KANSL2 – KAT8 regulatory NSL complex subunit 2, Homo sapiens

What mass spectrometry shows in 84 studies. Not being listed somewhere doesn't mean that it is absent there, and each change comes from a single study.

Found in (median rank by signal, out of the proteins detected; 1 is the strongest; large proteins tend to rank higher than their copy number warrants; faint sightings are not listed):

germinal vesicle oocytes — no. 3000 of 6000 (1 study)
MV4-11 cells — no. 3400 of 7400 (1 study)
SK-N-BE(2) cells — no. 3700 of 7600 (1 study)
MCF-7 cells — no. 3800 of 7400 (3 studies, 3800 to 3900)
D283 Med cells — no. 4400 of 9600 (1 study)
THP-1 cells — no. 3500 of 6100 (3 studies, 1800 to 4500)
embryoid bodies — no. 3800 of 7200 (1 study)
Flp-In T-REx 293 cells — no. 4300 of 8300 (1 study)
2-cell embryo — no. 3700 of 6100 (1 study)
MOLT-4 cells — no. 3400 of 5000 (1 study)
Merkel cell carcinoma xenograft tumor (Homo sapiens with Mus musculus) — no. 5000 of 11000 (1 study)
U2OS cells — no. 4300 of 7800 (2 studies, 4100 to 4500)
Jurkat cells — no. 4300 of 7600 (4 studies, 4200 to 4600)
1321N1 cells — no. 5100 of 11000 (1 study)
NCI-H660 cells — no. 4800 of 9500 (1 study)
SW480 cells — no. 4600 of 8500 (1 study)
KM12 cells — no. 4200 of 6700 (1 study)
CD4+ T cells — no. 4600 of 7700 (2 studies, 3900 to 5200)
HEK293T cells — no. 4700 of 8000 (2 studies, 3500 to 5800)
K562 cells — no. 4500 of 7500 (2 studies, 4400 to 4600)
LNCaP AI cells — no. 4300 of 6700 (1 study)
JJN-3 cells — no. 4800 of 8400 (1 study)
OVCAR-3 cells — no. 4600 of 7300 (1 study)
induced pluripotent stem cells — no. 4900 of 8000 (4 studies, 4200 to 6600)
A549 cells — no. 4900 of 8000 (2 studies, 4800 to 5000)
MD55A3 cells — no. 4900 of 7700 (1 study)
Huh7 cells — no. 5700 of 10000 (2 studies, 5100 to 6200)
HCT116 cells — no. 4900 of 7300 (4 studies, 3600 to 5200)
LS180 cells — no. 6000 of 11000 (1 study)
iPSC-derived neuronal cells — no. 5100 of 7600 (1 study)
MDA-MB-468 cells — no. 6100 of 11000 (1 study)
T-ALL cells — no. 5100 of 7500 (1 study)
HEK293 cells — no. 5600 of 8900 (5 studies, 5200 to 6300)
PC-3 cells — no. 5700 of 9000 (1 study)
NALM-6 cells — no. 5400 of 8100 (1 study)
NCI-H929 cells — no. 5500 of 8500 (1 study)
LP-1 cells — no. 5500 of 8100 (1 study)
HepG2 cells — no. 5400 of 7800 (2 studies, 5000 to 5800)
LNCaP cells — no. 5900 of 8800 (1 study)
T-REx-293 cells — no. 6000 of 8900 (1 study)
mobilized peripheral blood CD34+ cells — no. 5800 of 8300 (1 study)
KYSE-270 cells — no. 5800 of 8300 (1 study)
A549 cells (Homo sapiens with Influenza A virus) — no. 5900 of 8600 (1 study)
lymphoma cell lines — no. 6300 of 9100 (1 study)
iPSC-derived cardiomyocytes — no. 6900 of 11000 (1 study)
PSN1 cells — no. 6200 of 8900 (1 study)
SK-MEL-28 cells — no. 7000 of 11000 (1 study)

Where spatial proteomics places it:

nucleus — NCI-H1568 cells, NCI-H2009 cells, HEK293 cells
high-density nucleosol, including ribosome — MCF7 cells
nucleus, including speckles — NCI-H322 cells

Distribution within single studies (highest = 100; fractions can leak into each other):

fractions of neural stem cells: nucleus 100, whole 23, cytosol 17

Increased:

human HEK293T cells; chronic heat stress 39 °C for 1 day vs 37 °C, wild type: 2.2-fold (n=3)
human HEK293T cells; chronic heat stress 39 °C for 1 day vs 37 °C, Hsp90α knockout: 1.5-fold (n=3)
human Ff-I01 iPSCs differentiated into hepatocyte-like cells in 2D culture; day 7 of differentiation vs day 0 iPSCs: 1.7-fold (n=3)
early-stage non-small cell lung cancer tumours; large cell neuroendocrine carcinoma vs adenocarcinoma: 1.4-fold (n=10)
human NCI-H929 multiple myeloma cells; KANSL2 overexpression vs empty-vector control: 3.5-fold (n=4)

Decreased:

primary B cells isolated from human peripheral blood and cultured; EBV infection (4 days) vs uninfected: 1.4-fold (n=3)
primary B cells isolated from human peripheral blood and cultured; EBV infection (7 days) vs uninfected: 1.6-fold (n=3)
primary B cells isolated from human peripheral blood and cultured; EBV infection (14 days) vs uninfected: 1.7-fold (n=3)
primary B cells isolated from human peripheral blood and cultured; EBV infection (28 days) vs uninfected: 1.8-fold (n=3)
patient-derived GNS166 glioma stem cells cultured as adherent neural stem cell cultures; 5 µM FRB44 vs untreated: 3.6-fold (n=4)
human HT29 colorectal cancer cells; PHD2 and GSTP1 double knockout vs control: 1.5-fold (n=3)
proliferative early-passage human IMR90 lung fibroblasts; Inflachromene (5 days) vs untreated: 1.9-fold (n=3)
human IMR90 lung fibroblasts; replicative senescence vs proliferative cells: 1.8-fold (n=4)
induced hepatocytes differentiated from human iPSCs in culture vs human induced pluripotent stem cells; induced hepatocytes vs iPSCs, both control: quantified only in iPSC control (n=5)
H9 human embryonic stem cells differentiating into induced neurons by NGN2 induction; day 8 vs day 0 of neuronal differentiation: 1.6-fold (n=2)
H9 human embryonic stem cells differentiating into induced neurons by NGN2 induction; day 10 vs day 0 of neuronal differentiation: 2.4-fold (n=2)
human iPSC-derived cells carrying doxycycline-inducible NGN2, cultured feeder-free; day 7 of neuronal induction vs undifferentiated iPSCs: 2.5-fold (n=3)
human iPSC-derived cells carrying doxycycline-inducible NGN2, cultured feeder-free; day 14 of neuronal induction vs undifferentiated iPSCs: 1.8-fold (n=3)
human induced pluripotent stem cells 201B7 vs human dermal fibroblasts HDF1388 in culture; iPSC 201B7 vs parental dermal fibroblasts: 2.7-fold (n=3)
human induced pluripotent stem cells differentiated into keratinocytes in culture; day 17 of differentiation vs day 0: 2-fold (n=5)
human KOLF2.1J iPSCs differentiated into neurons in culture; day 10 of neuronal differentiation vs undifferentiated iPSCs: 1.6-fold (n=5)
human KOLF2.1J iPSCs differentiated into neurons in culture; day 14 of neuronal differentiation vs undifferentiated iPSCs: 1.7-fold (n=5)
human KOLF2.1J iPSCs differentiated into neurons in culture; day 21 of neuronal differentiation vs undifferentiated iPSCs: 2-fold (n=5)
human KOLF2.1J iPSCs differentiated into neurons in culture; day 28 of neuronal differentiation vs undifferentiated iPSCs: 2.4-fold (n=5)
NP-40-soluble proteins of human K562 cells; heat shock (2 h recovery) vs mock shock: 1.5-fold (n=3)
human ReNcell neural stem cells differentiated into neurons; day 8 vs day 0 of neuronal induction, 2D culture: 1.6-fold (n=2)
human ReNcell neural stem cells differentiated into neurons; day 18 vs day 0 of neuronal induction, 2D culture: 1.7-fold (n=2)
human SH-SY5Y neuroblastoma cells; differentiation for 10 days vs undifferentiated, wild type: 2-fold (n=3)
human SW1222 colorectal cancer cells; hypoxia vs normoxia, both at pH 7.4: 1.7-fold (n=3)

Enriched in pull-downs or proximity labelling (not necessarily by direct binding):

engineered vascular tissues (fibrin-based 3D hydrogels) from primary human aortic smooth muscle cells, deglycosylated; guanidine-extracted ECM-enriched fraction vs tissue lysis buffer soluble fraction: quantified only in GuHCl ECM (n=7)
anti-GFP pull-downs from human HEK293T cells transiently expressing GFP-fusion proteins; GFP-TRIB3 pull-down vs GFP alone: 8.1-fold (n=3)
anti-GFP pull-downs from human HEK293T cells transiently expressing GFP-fusion proteins; GFP-TRIB3 C-terminal deletion pull-down vs GFP alone: 11-fold (n=3)
anti-FLAG pull-downs from human THP1 cells; FLAG-KANSL2 pull-down vs parental cells without tag: 60-fold (n=4)
anti-FLAG pull-downs from human THP1 cells; FLAG-KANSL3 pull-down vs parental cells without tag: 4.9-fold (n=4)
anti-FLAG pull-downs from human THP1 cells; FLAG-KAT8 pull-down vs parental cells without tag: 3.9-fold (n=4)

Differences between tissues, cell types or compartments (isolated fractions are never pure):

Homo sapiens CD4+ T cells; nucleus vs cytosol, resting cells: 9.7-fold higher (n=3)
human neural stem cells; nucleus vs whole cell input: 3.7-fold higher (n=4)
human neural stem cells; nucleus vs cytosol: 5.4-fold higher (n=4)

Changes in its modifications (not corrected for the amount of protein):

K67 acetylation (Q9H9L4): human JJN3 multiple myeloma cells; KANSL2 knockout vs wild type: 2-fold lower (n=4)
S147 and/or S149 phosphorylation (Q9H9L4): human Jurkat T cells; activation for 6 h vs unstimulated: 1.6-fold higher (n=3)
S147 and/or S149 phosphorylation (Q9H9L4): human retinal pigment epithelial cells; okadaic acid vs untreated: 1.4-fold higher (n=3)
T131 phosphorylation (Q9H9L4): human BL-2 Burkitt lymphoma cells; 30 min anti-IgM stimulation vs unstimulated, both with DMSO solvent: 1.5-fold lower (n=2)
T131 phosphorylation (Q9H9L4): human RPE-1 retinal pigment epithelial cells; DYRK1A(WT)-SFB overexpression vs parental: 1.4-fold lower (n=4)